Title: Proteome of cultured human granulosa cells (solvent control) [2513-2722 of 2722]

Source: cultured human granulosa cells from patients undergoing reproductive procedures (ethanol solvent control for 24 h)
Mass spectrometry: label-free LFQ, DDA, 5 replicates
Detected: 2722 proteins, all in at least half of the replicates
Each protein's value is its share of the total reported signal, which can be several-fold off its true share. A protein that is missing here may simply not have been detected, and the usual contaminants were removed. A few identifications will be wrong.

2513. IRGQ Immunity-related GTPase family Q protein; 14 ppm
2514. YTHDF2 YTH domain-containing family protein 2; 14 ppm
2515. SELENOS Selenoprotein S; 14 ppm
2516. NPR3 Atrial natriuretic peptide receptor 3; 14 ppm
2517. MRPL19 Large ribosomal subunit protein bL19m; 14 ppm
2518. RBMXL1 RNA binding motif protein, X-linked-like-1; 14 ppm
2519. PDK3 [Pyruvate dehydrogenase (acetyl-transferring)] kinase isozyme 3, mitochondrial; 14 ppm
2520. NFIC Nuclear factor 1 C-type; 14 ppm
2521. WASHC5 WASH complex subunit 5; 14 ppm
2522. ELAC2 Zinc phosphodiesterase ELAC protein 2; 13 ppm
2523. BRK1 Protein BRICK1; 13 ppm
2524. FSTL1 Follistatin-related protein 1; 13 ppm
2525. BAZ1B Tyrosine-protein kinase BAZ1B; 13 ppm
2526. MTMR2 Phosphatidylinositol-3,5-bisphosphate 3-phosphatase MTMR2; 13 ppm
2527. MRPL3 Large ribosomal subunit protein uL3m; 13 ppm
2528. VPS11 Vacuolar protein sorting-associated protein 11 homolog; 13 ppm
2529. GAP43 Neuromodulin; 13 ppm
2530. DHRS7B Dehydrogenase/reductase SDR family member 7B; 13 ppm
2531. HAT1 Histone acetyltransferase type B catalytic subunit; 13 ppm
2532. CSNK1A1 Casein kinase I isoform alpha; 13 ppm
2533. MRPL28 Large ribosomal subunit protein bL28m; 13 ppm
2534. PPP1R8 Nuclear inhibitor of protein phosphatase 1; 13 ppm
2535. RGN Regucalcin; 13 ppm
2536. WDR43 WD repeat-containing protein 43; 13 ppm
2537. PSME4 Proteasome activator complex subunit 4; 13 ppm
2538. CMBL Carboxymethylenebutenolidase homolog; 13 ppm
2539. STAT2 Signal transducer and activator of transcription 2; 13 ppm
2540. DIPK2A Divergent protein kinase domain 2A; 13 ppm
2541. PTK7 Inactive tyrosine-protein kinase 7; 13 ppm
2542. POLR2E DNA-directed RNA polymerases I, II, and III subunit RPABC1; 13 ppm
2543. SIL1 Nucleotide exchange factor SIL1; 13 ppm
2544. LCMT1 Leucine carboxyl methyltransferase 1; 13 ppm
2545. CIAO1 Probable cytosolic iron-sulfur protein assembly protein CIAO1; 13 ppm
2546. NCBP1 Nuclear cap-binding protein subunit 1; 13 ppm
2547. NUBP2 Cytosolic Fe-S cluster assembly factor NUBP2; 13 ppm
2548. POP1 Ribonucleases P/MRP protein subunit POP1; 13 ppm
2549. MPP1 55 kDa erythrocyte membrane protein; 13 ppm
2550. YME1L1 ATP-dependent zinc metalloprotease YME1L1; 13 ppm
2551. THOC7 THO complex subunit 7; 13 ppm
2552. MRPL38 Large ribosomal subunit protein mL38; 13 ppm
2553. UCHL5 Ubiquitin carboxyl-terminal hydrolase isozyme L5; 13 ppm
2554. CLNS1A Methylosome subunit pICln; 12 ppm
2555. EXOSC4 Exosome complex component RRP41; 12 ppm
2556. COMMD9 COMM domain-containing protein 9; 12 ppm
2557. SNTB2 Beta-2-syntrophin; 12 ppm
2558. LIPE Hormone-sensitive lipase; 12 ppm
2559. CCDC25 Coiled-coil domain-containing protein 25; 12 ppm
2560. SEPHS1 Selenide, water dikinase 1; 12 ppm
2561. STRN3 Striatin-3; 12 ppm
2562. VPS4A Vacuolar protein sorting-associated protein 4A; 12 ppm
2563. EHD2 EH domain-containing protein 2; 12 ppm
2564. ZC3H4 Zinc finger CCCH domain-containing protein 4; 12 ppm
2565. QPCTL Glutaminyl-peptide cyclotransferase-like protein; 12 ppm
2566. CDK11B/CDK11A Cyclin-dependent kinase 11B; 12 ppm
2567. TMEM245 Transmembrane protein 245; 12 ppm
2568. PPP1R9B Neurabin-2; 12 ppm
2569. PAWR PRKC apoptosis WT1 regulator protein; 12 ppm
2570. MAN2A1 Alpha-mannosidase 2; 12 ppm
2571. ZNF185 Zinc finger protein 185; 12 ppm
2572. RBM47 RNA-binding protein 47; 12 ppm
2573. RBM17 Splicing factor 45; 12 ppm
2574. PIGK GPI-anchor transamidase; 12 ppm
2575. CPQ Carboxypeptidase Q; 12 ppm
2576. QPRT Nicotinate-nucleotide pyrophosphorylase [carboxylating]; 12 ppm
2577. HTATSF1 17S U2 SnRNP complex component HTATSF1; 12 ppm
2578. PIN4 Peptidyl-prolyl cis-trans isomerase NIMA-interacting 4; 12 ppm
2579. VPS45 Vacuolar protein sorting-associated protein 45; 12 ppm
2580. GGCX Vitamin K-dependent gamma-carboxylase; 12 ppm
2581. MRPL45 Large ribosomal subunit protein mL45; 11 ppm
2582. PSMG1 Proteasome assembly chaperone 1; 11 ppm
2583. TAB1 TGF-beta-activated kinase 1 and MAP3K7-binding protein 1; 11 ppm
2584. MRPS18A Large ribosomal subunit protein mL66; 11 ppm
2585. PDS5B Sister chromatid cohesion protein PDS5 homolog B; 11 ppm
2586. CHAMP1 Chromosome alignment-maintaining phosphoprotein 1; 11 ppm
2587. KPNA2 Importin subunit alpha-1; 11 ppm
2588. FNDC3A Fibronectin type-III domain-containing protein 3A; 11 ppm
2589. CDK9 Cyclin-dependent kinase 9; 11 ppm
2590. CAB39 Calcium-binding protein 39; 11 ppm
2591. PAIP1 Polyadenylate-binding protein-interacting protein 1; 11 ppm
2592. AAMP Angio-associated migratory cell protein; 11 ppm
2593. MRPS6 Small ribosomal subunit protein bS6m; 11 ppm
2594. MRPS31 Small ribosomal subunit protein mS31; 11 ppm
2595. HEXIM1 Protein HEXIM1; 11 ppm
2596. SRXN1 Sulfiredoxin-1; 11 ppm
2597. SLC30A9 Proton-coupled zinc antiporter SLC30A9, mitochondrial; 11 ppm
2598. YIPF3 Protein YIPF3; 11 ppm
2599. TMT1B Thiol S-methyltransferase TMT1B; 11 ppm
2600. TRIAP1 TP53-regulated inhibitor of apoptosis 1; 11 ppm
2601. OBSCN Obscurin; 10 ppm
2602. USP8 Ubiquitin carboxyl-terminal hydrolase 8; 10 ppm
2603. MAD1L1 Mitotic spindle assembly checkpoint protein MAD1; 10 ppm
2604. C8orf33 UPF0488 protein C8orf33; 10 ppm
2605. ERGIC2 Endoplasmic reticulum-Golgi intermediate compartment protein 2; 10 ppm
2606. GBP1 Guanylate-binding protein 1; 10 ppm
2607. IFI35 Interferon-induced 35 kDa protein; 10 ppm
2608. BRIX1 Ribosome biogenesis protein BRX1 homolog; 10 ppm
2609. NPEPL1 Probable aminopeptidase NPEPL1; 10 ppm
2610. OSBPL9 Oxysterol-binding protein-related protein 9; 10 ppm
2611. NIFK MKI67 FHA domain-interacting nucleolar phosphoprotein; 10 ppm
2612. BTN2A1 Butyrophilin subfamily 2 member A1; 10 ppm
2613. TMX4 Thioredoxin-related transmembrane protein 4; 10 ppm
2614. NKIRAS2 NF-kappa-B inhibitor-interacting Ras-like protein 2; 10 ppm
2615. PYCARD Apoptosis-associated speck-like protein containing a CARD; 9.9 ppm
2616. SNX4 Sorting nexin-4; 9.9 ppm
2617. ASPSCR1 Tether containing UBX domain for GLUT4; 9.9 ppm
2618. PPIC Peptidyl-prolyl cis-trans isomerase C; 9.8 ppm
2619. MRPL13 Large ribosomal subunit protein uL13m; 9.8 ppm
2620. UNC80 Protein unc-80 homolog; 9.7 ppm
2621. CLPTM1L Lipid scramblase CLPTM1L; 9.7 ppm
2622. NIF3L1 NIF3-like protein 1; 9.7 ppm
2623. DUOX2 Dual oxidase 2; 9.7 ppm
2624. BORCS6 BLOC-1-related complex subunit 6; 9.7 ppm
2625. HSD11B2 11-beta-hydroxysteroid dehydrogenase type 2; 9.7 ppm
2626. EXOC2 Exocyst complex component 2; 9.6 ppm
2627. TBC1D5 TBC1 domain family member 5; 9.6 ppm
2628. CDIPT CDP-diacylglycerol--inositol 3-phosphatidyltransferase; 9.6 ppm
2629. ELOVL5 Very long chain fatty acid elongase 5; 9.5 ppm
2630. EBNA1BP2 Probable rRNA-processing protein EBP2; 9.5 ppm
2631. EIF4G3 Eukaryotic translation initiation factor 4 gamma 3; 9.5 ppm
2632. MCM6 DNA replication licensing factor MCM6; 9.4 ppm
2633. EARS2 Nondiscriminating glutamyl-tRNA synthetase EARS2, mitochondrial; 9.4 ppm
2634. KRAS GTPase KRas; 9.3 ppm
2635. NFXL1 NF-X1-type zinc finger protein NFXL1; 9.3 ppm
2636. CLASP2 CLIP-associating protein 2; 9.2 ppm
2637. PPIH Peptidyl-prolyl cis-trans isomerase H; 9.2 ppm
2638. KCNK3 Potassium channel subfamily K member 3; 9.2 ppm
2639. GADD45GIP1 Large ribosomal subunit protein mL64; 9 ppm
2640. SURF1 Surfeit locus protein 1; 9 ppm
2641. MRPL41 Large ribosomal subunit protein mL41; 9 ppm
2642. SNAP29 Synaptosomal-associated protein 29; 8.9 ppm
2643. GID8 Glucose-induced degradation protein 8 homolog; 8.9 ppm
2644. WDR36 WD repeat-containing protein 36; 8.9 ppm
2645. PPP1R13L RelA-associated inhibitor; 8.9 ppm
2646. EFL1 Elongation factor-like GTPase 1; 8.8 ppm
2647. DCPS m7GpppX diphosphatase; 8.8 ppm
2648. ISG15 Ubiquitin-like protein ISG15; 8.8 ppm
2649. RNF126 E3 ubiquitin-protein ligase RNF126; 8.8 ppm
2650. CCS Copper chaperone for superoxide dismutase; 8.7 ppm
2651. PCYT1A/PCYT1B Choline-phosphate cytidylyltransferase A; 8.7 ppm
2652. RAB32 Ras-related protein Rab-32; 8.7 ppm
2653. MARCHF5 E3 ubiquitin-protein ligase MARCHF5; 8.7 ppm
2654. BABAM2 BRISC and BRCA1-A complex member 2; 8.6 ppm
2655. BROX BRO1 domain-containing protein BROX; 8.6 ppm
2656. PIR Pirin; 8.5 ppm
2657. TRAFD1 TRAF-type zinc finger domain-containing protein 1; 8.5 ppm
2658. ZMYM4 Zinc finger MYM-type protein 4; 8.4 ppm
2659. ZNF512 Zinc finger protein 512; 8.4 ppm
2660. WNK1 Serine/threonine-protein kinase WNK1; 8.4 ppm
2661. ADD3 Gamma-adducin; 8.4 ppm
2662. PUS1 Pseudouridylate synthase 1 homolog; 8.3 ppm
2663. SRR Serine racemase; 8.3 ppm
2664. UBE2L6 Ubiquitin/ISG15-conjugating enzyme E2 L6; 8.2 ppm
2665. LUZP1 Leucine zipper protein 1; 8.2 ppm
2666. GAK Cyclin-G-associated kinase; 8.2 ppm
2667. USP39 Ubiquitin carboxyl-terminal hydrolase 39; 8.2 ppm
2668. SNX9 Sorting nexin-9; 8.2 ppm
2669. CTNNBL1 Beta-catenin-like protein 1; 8.1 ppm
2670. SMIM20 Small integral membrane protein 20; 8.1 ppm
2671. ABCB7 Iron-sulfur clusters transporter ABCB7, mitochondrial; 8.1 ppm
2672. TPMT Thiopurine S-methyltransferase; 7.8 ppm
2673. SPATS2L SPATS2-like protein; 7.8 ppm
2674. WDR44 WD repeat-containing protein 44; 7.7 ppm
2675. SREBF1 Sterol regulatory element-binding protein 1; 7.7 ppm
2676. PUDP Pseudouridine-5'-phosphatase; 7.7 ppm
2677. MFSD10 Major facilitator superfamily domain-containing protein 10; 7.5 ppm
2678. ABCF3 ATP-binding cassette sub-family F member 3; 7.4 ppm
2679. FYTTD1 UAP56-interacting factor; 7.4 ppm
2680. TMEM214 Transmembrane protein 214; 7.3 ppm
2681. SNAPIN SNARE-associated protein Snapin; 7.3 ppm
2682. UBE3A Ubiquitin-protein ligase E3A; 7.2 ppm
2683. EXOC7 Exocyst complex component 7; 7.2 ppm
2684. INF2 Inverted formin-2; 7.2 ppm
2685. APPL1 DCC-interacting protein 13-alpha; 7.2 ppm
2686. AARSD1 Alanyl-tRNA editing protein Aarsd1; 7.2 ppm
2687. MRPL48 Large ribosomal subunit protein mL48; 7.1 ppm
2688. CHMP1A Charged multivesicular body protein 1a; 7 ppm
2689. TMED8 Protein TMED8; 6.9 ppm
2690. TBC1D10B TBC1 domain family member 10B; 6.6 ppm
2691. ANKS1A Ankyrin repeat and SAM domain-containing protein 1A; 6.6 ppm
2692. WDR47 WD repeat-containing protein 47; 6.5 ppm
2693. PDK1 [Pyruvate dehydrogenase (acetyl-transferring)] kinase isozyme 1, mitochondrial; 6.5 ppm
2694. ARHGEF28 Rho guanine nucleotide exchange factor 28; 6.5 ppm
2695. ARHGAP42 Rho GTPase-activating protein 42; 6.4 ppm
2696. CKMT1A Creatine kinase U-type, mitochondrial; 6.3 ppm
2697. GCC2 GRIP and coiled-coil domain-containing protein 2; 6.2 ppm
2698. ACY1 Aminoacylase-1; 6.1 ppm
2699. MAGED1 Melanoma-associated antigen D1; 6 ppm
2700. VMP1 Vacuole membrane protein 1; 6 ppm
2701. GON7 EKC/KEOPS complex subunit GON7; 6 ppm
2702. GTF2E1 General transcription factor IIE subunit 1; 5.8 ppm
2703. INPPL1 Phosphatidylinositol 3,4,5-trisphosphate 5-phosphatase 2; 5.7 ppm
2704. PTDSS1 Phosphatidylserine synthase 1; 5.6 ppm
2705. SARM1 NAD(+) hydrolase SARM1; 5.5 ppm
2706. OGFR Opioid growth factor receptor; 5.5 ppm
2707. LEO1 RNA polymerase-associated protein LEO1; 5.5 ppm
2708. SLC27A4 Long-chain fatty acid transport protein 4; 5.5 ppm
2709. LEMD3 Inner nuclear membrane protein Man1; 5.4 ppm
2710. RPP30 Ribonuclease P protein subunit p30; 5.4 ppm
2711. WAPL Wings apart-like protein homolog; 5.4 ppm
2712. TNPO2 Transportin-2; 5.3 ppm
2713. CASP7 Caspase-7; 5.3 ppm
2714. SCYL2 SCY1-like protein 2; 5.1 ppm
2715. F8A1 40-kDa huntingtin-associated protein; 5.1 ppm
2716. ALDH1A1 Aldehyde dehydrogenase 1A1; 4.9 ppm
2717. ZDHHC13 Palmitoyltransferase ZDHHC13; 4.8 ppm
2718. PNKP Bifunctional polynucleotide phosphatase/kinase; 4.7 ppm
2719. WDR11 WD repeat-containing protein 11; 4.5 ppm
2720. PANX1 Pannexin-1; 3.9 ppm
2721. ZFYVE1 Zinc finger FYVE domain-containing protein 1; 3.7 ppm
2722. HEATR3 HEAT repeat-containing protein 3; 3.3 ppm